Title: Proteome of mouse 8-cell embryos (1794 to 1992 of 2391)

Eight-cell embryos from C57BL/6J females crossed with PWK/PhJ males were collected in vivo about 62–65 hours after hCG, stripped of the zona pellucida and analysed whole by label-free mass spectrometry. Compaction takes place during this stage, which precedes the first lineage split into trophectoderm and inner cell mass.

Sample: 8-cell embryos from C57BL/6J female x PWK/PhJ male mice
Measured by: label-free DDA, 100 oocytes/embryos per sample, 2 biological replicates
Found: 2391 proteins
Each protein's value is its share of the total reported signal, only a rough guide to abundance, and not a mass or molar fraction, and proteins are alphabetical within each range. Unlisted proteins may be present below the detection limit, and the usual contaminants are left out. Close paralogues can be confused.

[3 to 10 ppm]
gene,protein name
Abcc1,Multidrug resistance-associated protein 1
Acat2,"Acetyl-CoA acetyltransferase, cytosolic"
Acbd5,Acyl-CoA-binding domain-containing protein 5
Acbd7,Acyl-CoA-binding domain-containing protein 7
Acin1,Apoptotic chromatin condensation inducer in the nucleus
Acsl3,Fatty acid CoA ligase Acsl3
Ankrd10,Ankyrin repeat domain-containing protein 10
Ap2a2,AP-2 complex subunit alpha-2
Ap2m1,AP-2 complex subunit mu
Ap3m1,AP-3 complex subunit mu-1
Atad3a,ATPase family AAA domain-containing protein 3A
Atg4b,Cysteine protease ATG4B
Atp6v0a4,V-type proton ATPase 116 kDa subunit a 4
Atp9a,Probable phospholipid-transporting ATPase IIA
Baz1a,Bromodomain adjacent to zinc finger domain protein 1A
Bop1,Ribosome biogenesis protein BOP1
Brix1,Ribosome biogenesis protein BRX1 homolog
Brk1,Protein BRICK1
Bspry,B box and SPRY domain-containing protein
C2cd5,C2 domain-containing protein 5
Calcoco1,Calcium-binding and coiled-coil domain-containing protein 1
Cars2,"Probable cysteine--tRNA ligase, mitochondrial"
Cc2d1b,Coiled-coil and C2 domain-containing protein 1B
Chd4/Chd5,Chromodomain-helicase-DNA-binding protein 4
Chka,Choline kinase alpha
Cnot2,CCR4-NOT transcription complex subunit 2
Cnot7,CCR4-NOT transcription complex subunit 7
Csnk1a1,Casein kinase I isoform alpha
Csnk1e,Casein kinase I isoform epsilon
Cstf2/Cstf2t,Cleavage stimulation factor subunit 2
Cyrib,CYFIP-related Rac1 interactor B
Dapk1,Death-associated protein kinase 1
Dguok,"Deoxyguanosine kinase, mitochondrial"
Dis3,Exosome complex exonuclease RRP44
Ebna1bp2,Probable rRNA-processing protein EBP2
Eif2b5,Translation initiation factor eIF2B subunit epsilon
Eif4a2,Eukaryotic initiation factor 4A-II
Elavl1,ELAV-like protein 1
Elmod2,ELMO domain-containing protein 2
Emg1,Ribosomal RNA small subunit methyltransferase NEP1
F11r,Junctional adhesion molecule A
Fam221a,Protein FAM221A
Fig4,Polyphosphoinositide phosphatase
Flii,Protein flightless-1 homolog
Fth1,Ferritin heavy chain
Fxr2,RNA-binding protein FXR2
Gak,Cyclin-G-associated kinase
Gcnt4,"Beta-1,3-galactosyl-O-glycosyl-glycoprotein beta-1,6-N-acetylglucosaminyltransferase 4"
Gemin5,Gem-associated protein 5
Gmppb,Mannose-1-phosphate guanylyltransferase catalytic subunit beta
Golga4,Golgin subfamily A member 4
Got2,"Aspartate aminotransferase, mitochondrial"
Gpat3,Glycerol-3-phosphate acyltransferase 3
Grwd1,Glutamate-rich WD repeat-containing protein 1
Gss,Glutathione synthetase
Gtf2b,Transcription initiation factor IIB
H2bc1,Histone H2B type 1-A
Hexb,Beta-hexosaminidase subunit beta
Hgh1,Protein HGH1 homolog
Hint3,Adenosine 5'-monophosphoramidase HINT3
Hip1r,Huntingtin-interacting protein 1-related protein
Hmg20a,High mobility group protein 20A
Hmgcl,"Hydroxymethylglutaryl-CoA lyase, mitochondrial"
Hnrnph2,Heterogeneous nuclear ribonucleoprotein H2
Ilf2,Interleukin enhancer-binding factor 2
Ipcef1,Interactor protein for cytohesin exchange factors 1
Itpr1,"Inositol 1,4,5-trisphosphate-gated calcium channel ITPR1"
Jmjd6,Bifunctional arginine demethylase and lysyl-hydroxylase JMJD6
Kif11,Kinesin-like protein KIF11
Kif22,Kinesin-like protein KIF22
Kif4,Chromosome-associated kinesin KIF4
Kif5b,Kinesin-1 heavy chain
Kif5c/Kif5b/Kif5a,Kinesin heavy chain isoform 5C
Kpna7,Importin subunit alpha-8
Lamp2,Lysosome-associated membrane glycoprotein 2
Lamtor3,Ragulator complex protein LAMTOR3
Lonp2,"Lon protease homolog 2, peroxisomal"
Ltv1,Protein LTV1 homolog
Luc7l3,Luc7-like protein 3
Lyrm4,LYR motif-containing protein 4
Mad2l1bp,MAD2L1-binding protein
Mcmbp,Mini-chromosome maintenance complex-binding protein
Men1,Menin
Metap1,Methionine aminopeptidase 1
Mfge8,Lactadherin
Mob1a/Mob1b,MOB kinase activator 1A
Mrps23,Small ribosomal subunit protein mS23
Mthfd2,"Bifunctional methylenetetrahydrofolate dehydrogenase/cyclohydrolase, mitochondrial"
Mtmr9,Myotubularin-related protein 9
Mycbp,c-Myc-binding protein
Myo18a,Unconventional myosin-XVIIIa
Myo5a,Unconventional myosin-Va
Naa11,N-alpha-acetyltransferase 11
Ncapd2,Condensin complex subunit 1
Nck1,SH2/SH3 adapter protein Nck1
Ndufaf5,"Arginine-hydroxylase NDUFAF5, mitochondrial"
Ndufb6,NADH dehydrogenase [ubiquinone] 1 beta subcomplex subunit 6
Ndufb7,NADH dehydrogenase [ubiquinone] 1 beta subcomplex subunit 7
Ndufs5,NADH dehydrogenase [ubiquinone] iron-sulfur protein 5
Ndufs8,"NADH dehydrogenase [ubiquinone] iron-sulfur protein 8, mitochondrial"
Nfu1,"NFU1 iron-sulfur cluster scaffold homolog, mitochondrial"
Nherf1,Na(+)/H(+) exchange regulatory cofactor NHE-RF1
Nipsnap3b,Protein NipSnap homolog 3B
Nle1,Notchless protein homolog 1
Nmt1,Glycylpeptide N-tetradecanoyltransferase 1
Ntpcr,Cancer-related nucleoside-triphosphatase homolog
Nudt9,"ADP-ribose pyrophosphatase, mitochondrial"
Nup214,Nuclear pore complex protein Nup214
Nup35,Nucleoporin NUP35
Nup85,Nuclear pore complex protein Nup85
Nup88,Nuclear pore complex protein Nup88
Nxf1,Nuclear RNA export factor 1
Odf2,Outer dense fiber protein 2
Pacs1,Phosphofurin acidic cluster sorting protein 1
Pan2,PAN2-PAN3 deadenylation complex catalytic subunit Pan2
Pcyt1a/Pcyt1b,Choline-phosphate cytidylyltransferase A
Pdpr,"Pyruvate dehydrogenase phosphatase regulatory subunit, mitochondrial"
Pex5,Peroxisomal targeting signal 1 receptor
Pfkp,"ATP-dependent 6-phosphofructokinase, platelet type"
Phf14,PHD finger protein 14
Plat,Tissue-type plasminogen activator
Plk1,Serine/threonine-protein kinase PLK1
Plpbp,Pyridoxal phosphate homeostasis protein
Pole4,DNA polymerase epsilon subunit 4
Polr2j,DNA-directed RNA polymerase II subunit RPB11
Ppan,Suppressor of SWI4 1 homolog
Ppif,"Peptidyl-prolyl cis-trans isomerase F, mitochondrial"
Ppp1cb,Serine/threonine-protein phosphatase PP1-beta catalytic subunit
Prc1,Protein regulator of cytokinesis 1
Prkar1a,cAMP-dependent protein kinase type I-alpha regulatory subunit
Prodh,"Proline dehydrogenase 1, mitochondrial"
Prpf4,U4/U6 small nuclear ribonucleoprotein Prp4
Psmd10,26S proteasome non-ATPase regulatory subunit 10
Ptges2,Prostaglandin E synthase 2
Ptgis,Prostacyclin synthase
Ptgr2,Prostaglandin reductase 2
Ptpn2,Tyrosine-protein phosphatase non-receptor type 2
Ptpn6,Tyrosine-protein phosphatase non-receptor type 6
Rab11fip1,Rab11 family-interacting protein 1
Rab3il1,Guanine nucleotide exchange factor for Rab-3A
Rars2,"Probable arginine--tRNA ligase, mitochondrial"
Rbm25,RNA-binding protein 25
Rdh10,Retinol dehydrogenase 10
Rnf213,E3 ubiquitin-protein ligase RNF213
Rnf7,RING-box protein 2
Rrbp1,Ribosome-binding protein 1
Rrp12,RRP12-like protein
Scamp5,Secretory carrier-associated membrane protein 5
Sdhc,"Succinate dehydrogenase cytochrome b560 subunit, mitochondrial"
Serpinb6,Serpin B6
Sf1,Splicing factor 1
Sh3bgrl2,SH3 domain-binding glutamic acid-rich-like protein 2
Sil1,Nucleotide exchange factor SIL1
Slc11a2,Natural resistance-associated macrophage protein 2
Slc25a10,Mitochondrial dicarboxylate carrier
Smchd1,Structural maintenance of chromosomes flexible hinge domain-containing protein 1
Smu1,WD40 repeat-containing protein SMU1
Snd1,Staphylococcal nuclease domain-containing protein 1
Snrnp40,U5 small nuclear ribonucleoprotein 40 kDa protein
Snrpa,U1 small nuclear ribonucleoprotein A
Snrpc,U1 small nuclear ribonucleoprotein C
Snrpd1,Small nuclear ribonucleoprotein Sm D1
Snx16,Sorting nexin-16
Son,Protein SON
Srp68,Signal recognition particle subunit SRP68
Stom,Stomatin
Surf1,Surfeit locus protein 1
Suz12,Polycomb protein Suz12
Tbcc,Tubulin-specific chaperone C
Tfb1m,"Dimethyladenosine transferase 1, mitochondrial"
Timm17a,Mitochondrial import inner membrane translocase subunit Tim17-A
Tmed3,Transmembrane emp24 domain-containing protein 3
Tnks1bp1,182 kDa tankyrase-1-binding protein
Tpx2,Targeting protein for Xklp2
Trappc12,Trafficking protein particle complex subunit 12
Trappc6b,Trafficking protein particle complex subunit 6B
Trmt11,tRNA (guanine(10)-N(2))-methyltransferase TRMT11
Tsr2,Pre-rRNA-processing protein TSR2 homolog
Ttk,Dual specificity protein kinase TTK
Ttn,Titin
Tubg2/Tubg1,Tubulin gamma-2 chain
Tulp3,Tubby-related protein 3
Txnrd3,Thioredoxin reductase 3
U2af1,Splicing factor U2AF 35 kDa subunit
Ubap2,Ubiquitin-associated protein 2
Ugdh,UDP-glucose 6-dehydrogenase
Usp48,Ubiquitin carboxyl-terminal hydrolase 48
Utp15,U3 small nucleolar RNA-associated protein 15 homolog
Utp23,rRNA-processing protein UTP23 homolog
Utp4,U3 small nucleolar RNA-associated protein 4 homolog
Vipas39,Spermatogenesis-defective protein 39 homolog
Vps45,Vacuolar protein sorting-associated protein 45
Wasf2,Actin-binding protein WASF2
Wbp2,WW domain-binding protein 2
Wdr74,WD repeat-containing protein 74
Xpo5,Exportin-5
Yars2,"Tyrosine--tRNA ligase, mitochondrial"
Znf638,Zinc finger protein 638
Zp3,Zona pellucida sperm-binding protein 3